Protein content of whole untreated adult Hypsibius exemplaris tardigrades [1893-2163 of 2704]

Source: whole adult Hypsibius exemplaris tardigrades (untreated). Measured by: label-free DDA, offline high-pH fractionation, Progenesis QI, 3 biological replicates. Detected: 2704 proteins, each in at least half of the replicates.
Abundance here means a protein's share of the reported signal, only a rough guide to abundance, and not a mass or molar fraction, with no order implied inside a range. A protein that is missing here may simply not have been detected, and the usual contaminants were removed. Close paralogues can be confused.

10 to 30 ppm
symbol,protein name
BV898_00010,Peptidylamidoglycolate lyase
BV898_00106,Thyroglobulin type-1 domain-containing protein
BV898_00117,Glycine N-acyltransferase-like protein
BV898_00122,Synaptobrevin-like protein YKT6
BV898_00144,Cytidine deaminase
BV898_00214,Unconventional myosin-Vb
BV898_00248,Pex24p domain-containing protein
BV898_00258,Carboxypeptidase regulatory-like domain-containing protein
BV898_00312,SUEL-type lectin domain-containing protein
BV898_00335,I-set domain-containing protein
BV898_00427,Putative Exosome complex component RRP40
BV898_00470,Putative UPF0676 protein C1494.01
BV898_00473,Putative Serine/threonine-protein phosphatase 4 regulatory subunit 1
BV898_00506,Putative Acidic leucine-rich nuclear phosphoprotein 32 family member A
BV898_00527,Putative Pyrimidodiazepine synthase
BV898_00607,mRNA_decap_C domain-containing protein
BV898_00617,12-oxophytodienoate reductase 1
BV898_00882,Putative Histone deacetylase complex subunit SAP18
BV898_00903,Synaptic vesicle 2-related protein
BV898_00929,Membrane-associated phosphatidylinositol transfer protein 1
BV898_00959,Transporter
BV898_00984,tRNA (uracil(54)-C(5))-methyltransferase
BV898_00989,U5 small nuclear ribonucleoprotein 40 kDa protein
BV898_00997,L51_S25_CI-B8 domain-containing protein
BV898_01022,Coiled-coil domain-containing protein 47
BV898_01167,"Putative NADH dehydrogenase [ubiquinone] 1 beta subcomplex subunit 8, mitochondrial"
BV898_01245,"Trans-1,2-dihydrobenzene-1,2-diol dehydrogenase"
BV898_01273,Unconventional myosin-XV
BV898_01312,Peptidyl-prolyl cis-trans isomerase G
BV898_01351,Protein transport protein Sec24B
BV898_01355,MARVEL domain-containing protein
BV898_01398,Virginiamycin B lyase
BV898_01447,Secreted protein
BV898_01515,"Putative 39S ribosomal protein L44, mitochondrial"
BV898_01546,Putative Tumor p63-regulated 1-like protein
BV898_01582,Serine palmitoyltransferase 2
BV898_01797,Putative V-type proton ATPase subunit e 1
BV898_01827,Peroxiredoxin-1
BV898_01929,Replication factor C subunit 1
BV898_01951,KASH domain-containing protein
BV898_01986,Putative Uroporphyrinogen decarboxylase
BV898_02230,Ras-related GTP-binding protein D
BV898_02235,Aminoacyl-tRNA hydrolase
BV898_02245,Twinfilin-2
BV898_02325,Disintegrin domain-containing protein
BV898_02380,Putative Glutathione S-transferase 2
BV898_02472,Putative Neprilysin-2
BV898_02509,Hydroxymethylbilane synthase
BV898_02526,RRM domain-containing protein
BV898_02603,FH1/FH2 domain-containing protein 3
BV898_02716,Velvet domain-containing protein
BV898_02829,Putative 12-oxophytodienoate reductase 11
BV898_02876,Non-specific serine/threonine protein kinase
BV898_02923,ERO1-like protein alpha
BV898_02971,"Inositol 1,4,5-trisphosphate receptor"
BV898_03113,Protein groucho-2
BV898_03170,Putative Bromodomain testis-specific protein
BV898_03212,Putative Mitochondrial amidoxime reducing component 2
BV898_03230,DBH-like monooxygenase protein 1-like protein
BV898_03246,Potassium voltage-gated channel subfamily A member 1
BV898_03454,Aromatic-L-amino-acid decarboxylase
BV898_03459,Putative Ubiquitin-conjugating enzyme E2 L3
BV898_03572,Putative Alpha-2-macroglobulin receptor-associated protein
BV898_03645,"Putative Fructose-2,6-bisphosphatase TIGAR"
BV898_03691,Ras-related protein Rab-21
BV898_03749,Pyrroline-5-carboxylate reductase
BV898_03773,AT hook motif protein
BV898_03788,WASH_WAHD domain-containing protein
BV898_03789,U2 snRNP-associated SURP motif-containing protein
BV898_03942,Casein kinase II subunit beta
BV898_04064,Putative Peroxisomal N(1)-acetyl-spermine/spermidine oxidase
BV898_04267,Casein kinase I isoform gamma-1
BV898_04289,Transcriptional repressor CTCF
BV898_04295,Echinoderm microtubule-associated protein-like 1
BV898_04310,Small integral membrane protein 15
BV898_04345,Putative Stromal membrane-associated protein 2
BV898_04377,FACT complex subunit SSRP1
BV898_04553,Uncharacterized protein
BV898_04599,Protein kinase domain-containing protein
BV898_04638,Protein disulfide-isomerase TMX3
BV898_04649,Inositol monophosphatase 3
BV898_04760,Cytoskeleton-associated protein 5
BV898_04822,Mitochondrial carnitine/acylcarnitine carrier protein
BV898_04942,Pinin
BV898_04948,Putative Sortilin-related receptor
BV898_04957,Pantothenate kinase 1
BV898_05093,Putative Hypoxanthine-guanine phosphoribosyltransferase
BV898_05372,Transmembrane protein
BV898_05449,Casein kinase I isoform alpha
BV898_05538,SWI/SNF-related matrix-associated actin-dependent regulator of chromatin subfamily A member 5
BV898_05606,Hemerythrin-like protein
BV898_05622,Putative Phosphatase and actin regulator 4
BV898_05678,"Homogentisate 1,2-dioxygenase"
BV898_05735,"Ubiquinone biosynthesis monooxygenase COQ6, mitochondrial"
BV898_05829,UBX domain-containing protein
BV898_05937,GRIP domain-containing protein
BV898_06164,Histone deacetylase 6
BV898_06177,Leukocyte elastase inhibitor
BV898_06185,Lipase_3 domain-containing protein
BV898_06197,RNA-binding protein 39
BV898_06218,"Acyl-coenzyme A thioesterase 9, mitochondrial"
BV898_06284,Membrane glycoprotein lig-1
BV898_06307,Putative maltose O-acetyltransferase
BV898_06355,ATP-binding cassette sub-family F member 3
BV898_06367,Transmembrane protein 245
BV898_06369,Putative Inverted formin-2
BV898_06384,Putative Monocarboxylate transporter 2
BV898_06392,Dynactin subunit 1
BV898_06496,ANF_receptor domain-containing protein
BV898_06636,Tyrosine 3-monooxygenase
BV898_06647,G protein-coupled receptor kinase
BV898_06659,DUF659 domain-containing protein
BV898_06660,Putative Translin-associated protein X
BV898_06705,HTH CENPB-type domain-containing protein
BV898_06751,Nuclear pore complex protein Nup98-Nup96
BV898_07087,Serine/threonine-protein phosphatase 4 regulatory subunit 3
BV898_07141,Solute carrier family 12 member 3
BV898_07159,WD repeat-containing protein 55-like protein
BV898_07184,Mitofusin-2
BV898_07199,Putative Cleavage and polyadenylation specificity factor subunit 6
BV898_07208,Putative Ubiquinone biosynthesis O-methyltransferase
BV898_07273,Long-chain fatty acid transport protein 4
BV898_07280,Putative 3-hydroxypropionyl-coenzyme A dehydratase
BV898_07506,Splicing factor 3A subunit 3
BV898_07535,Putative Sulfotransferase 1C2
BV898_07553,Endoplasmic reticulum junction formation protein lunapark
BV898_07559,C2H2-type domain-containing protein
BV898_07646,HMA domain-containing protein
BV898_07665,Putative Ribonuclease Oy
BV898_07740,"NADPH:adrenodoxin oxidoreductase, mitochondrial"
BV898_07746,V-type proton ATPase subunit H
BV898_07792,Cytochrome P450 2J6
BV898_07886,Eukaryotic translation initiation factor 4 gamma 2
BV898_08078,Putative Heterogeneous nuclear ribonucleoprotein Q
BV898_08083,RNA-binding protein 8A
BV898_08137,Putative Rho GTPase-activating protein 20
BV898_08288,Geranylgeranyl transferase type-2 subunit beta
BV898_08294,MMS19 nucleotide excision repair protein
BV898_08305,RRM domain-containing protein
BV898_08382,ER membrane protein complex subunit 3
BV898_08486,Canalicular multispecific organic anion transporter 2
BV898_08549,Anoctamin
BV898_08594,Alpha-L-fucosidase
BV898_08952,Transmembrane protein 147
BV898_09003,Putative Cysteine-rich secretory protein 1
BV898_09014,Cytochrome P450 2J6
BV898_09054,Niemann-Pick C1 protein
BV898_09065,Brefeldin A-inhibited guanine nucleotide-exchange protein 2
BV898_09161,Dehydrogenase/reductase SDR family member 11
BV898_09268,Glucosamine 6-phosphate N-acetyltransferase
BV898_09429,Thyroglobulin type-1 domain-containing protein
BV898_09459,1-acyl-sn-glycerol-3-phosphate acyltransferase epsilon
BV898_09504,Peroxidasin-like protein
BV898_09656,Squalene synthase
BV898_09671,Putative Leucine-rich repeats and immunoglobulin-like domains protein 2
BV898_09826,RRM domain-containing protein
BV898_09981,Disks large-like protein 2
BV898_10258,Putative Kin of IRRE-like protein 1
BV898_10300,ADP-ribosylation factor-binding protein GGA1
BV898_10377,Protein odr-4 homolog
BV898_10426,tRNA (guanine-N(7)-)-methyltransferase non-catalytic subunit
BV898_10479,Mitochondrial import inner membrane translocase subunit TIM44
BV898_10482,Protein misato-like protein 1
BV898_10542,Mannose-P-dolichol utilization defect 1 protein-like protein
BV898_10639,Ubiquitin-like modifier-activating enzyme 5
BV898_10700,Vacuolar protein sorting-associated protein 35
BV898_11120,Putative V-type proton ATPase subunit F
BV898_11166,Nsp1_C domain-containing protein
BV898_11312,Peptidyl-glycine alpha-amidating monooxygenase
BV898_11797,Putative Ragulator complex protein LAMTOR3-B
BV898_11801,Histidine ammonia-lyase
BV898_11870,Protein LZIC
BV898_11912,Calcium permeable stress-gated cation channel 1
BV898_12017,Putative ATP-dependent RNA helicase eIF4A
BV898_12068,Calcium uniporter protein
BV898_12205,Peptidyl-prolyl cis-trans isomerase E
BV898_12561,UPAR/Ly6 domain-containing protein
BV898_12624,Ribosome biogenesis protein WDR12 homolog
BV898_12696,Piwi-like protein 1
BV898_12728,"Putative 39S ribosomal protein L21, mitochondrial"
BV898_12929,Mitogen-activated protein kinase
BV898_12933,BEN domain-containing protein
BV898_13027,Translin
BV898_13263,CYTH domain-containing protein
BV898_13373,Apolipoprotein A-IV-like
BV898_13472,Putative uridine nucleosidase 2
BV898_13532,Putative Transcription-associated protein 1
BV898_13581,LRRCT domain-containing protein
BV898_13690,"Pyruvate dehydrogenase phosphatase regulatory subunit, mitochondrial"
BV898_13812,Calcium-binding mitochondrial carrier protein SCaMC-2
BV898_13888,Glycerol-3-phosphate acyltransferase 3
BV898_13964,RanBD1 domain-containing protein
BV898_13973,Putative Sorbin and SH3 domain-containing protein 2
BV898_14173,Nuclear receptor-binding protein
BV898_14258,Leucine-rich repeat protein SHOC-2
BV898_14774,

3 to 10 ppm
symbol,protein name
BV898_00044,Uroporphyrinogen-III synthase
BV898_00472,Lysophosphatidic acid phosphatase type 6
BV898_00703,Cyclin-Y-like protein 1
BV898_00799,Putative HRAS-like suppressor 3
BV898_00911,Uncharacterized protein
BV898_00949,Solute carrier organic anion transporter family member
BV898_01046,Glycerol-3-phosphate acyltransferase 4
BV898_01131,Lysophosphatidylserine lipase ABHD12
BV898_01303,Cullin-2
BV898_01327,Nucleoporin_N domain-containing protein
BV898_01653,Torsin-1A
BV898_01773,UDP-glucose 6-dehydrogenase
BV898_01796,Secreted protein
BV898_01912,"Stomatin-like protein 2, mitochondrial"
BV898_02014,Spindle assembly checkpoint component MAD1
BV898_02445,NADH dehydrogenase [ubiquinone] 1 alpha subcomplex subunit 13
BV898_02702,TFIIS N-terminal domain-containing protein
BV898_02812,Putative Macrophage mannose receptor 1
BV898_03393,Putative Sulfotransferase family cytosolic 1B member 1
BV898_03489,CUE domain-containing protein
BV898_03535,L-gulonolactone oxidase
BV898_03651,Zinc finger protein ZPR1
BV898_03729,"39S ribosomal protein L22, mitochondrial"
BV898_03752,LIM domain-containing protein
BV898_04200,MAGUK p55 subfamily member 2
BV898_04205,RNA polymerase II subunit A C-terminal domain phosphatase
BV898_04294,Polypyrimidine tract-binding protein 2
BV898_04579,ZP domain-containing protein
BV898_04584,Phospholysine phosphohistidine inorganic pyrophosphate phosphatase
BV898_04756,Lipoprotein
BV898_04966,Tetraspanin
BV898_05156,Heterochromatin-associated protein MENT
BV898_05923,Dolichyl-phosphate beta-glucosyltransferase
BV898_06161,Conserved secreted protein
BV898_06206,Alpha-mannosidase
BV898_06209,Quinone oxidoreductase
BV898_06285,Thyroglobulin type-1 domain-containing protein
BV898_06433,"Putative transferase CAF17-like protein, mitochondrial"
BV898_06506,DUF4419 domain-containing protein
BV898_06594,Pre-mRNA-processing factor 17
BV898_06811,WD repeat-containing protein 5
BV898_06854,Putative Smoothelin
BV898_06879,Alpha-amylase
BV898_07108,C2 domain-containing protein
BV898_07540,Syntaxin-binding protein 5
BV898_07585,RNA polymerase-associated protein CTR9-like protein
BV898_08410,Coiled-coil domain-containing protein 22 homolog
BV898_08461,Putative pre-mRNA-splicing factor ATP-dependent RNA helicase DHX16
BV898_08546,Lipoprotein
BV898_08584,Arylsulfatase I
BV898_09023,Secreted protein
BV898_09205,Phosphodiesterase
BV898_09501,Polysacc_synt_4 domain-containing protein
BV898_09566,Serine palmitoyltransferase 1
BV898_09628,COP9 signalosome complex subunit 4
BV898_09863,Putative Trithorax group protein osa
BV898_09877,Protein EFR3-like protein B
BV898_09953,Cytochrome P450 2U1
BV898_10389,Putative Microsomal triglyceride transfer protein large subunit
BV898_10859,Deoxyuridine 5'-triphosphate nucleotidohydrolase
BV898_10927,DUF937 domain-containing protein
BV898_11514,SET and MYND domain-containing protein 5
BV898_11876,Putative Heterochromatin-associated protein MENT
BV898_11897,Dehydrogenase/reductase SDR family member 11
BV898_12474,"39S ribosomal protein L17, mitochondrial"
BV898_12634,C-type mannose receptor 2
BV898_12649,Putative Trimeric intracellular cation channel type B
BV898_12876,Cytochrome P450 2J5
BV898_13656,"NADH dehydrogenase [ubiquinone] iron-sulfur protein 7, mitochondrial"
BV898_13732,Inositol-polyphosphate 5-phosphatase
BV898_13885,Putative Ankyrin repeat domain-containing protein 12
BV898_13985,Putative DBH-like monooxygenase protein 1
BV898_14194,Guanine nucleotide-binding protein subunit alpha-11
BV898_14260,Phosphatidate cytidylyltransferase
BV898_20141,Putative DBH-like monooxygenase protein 1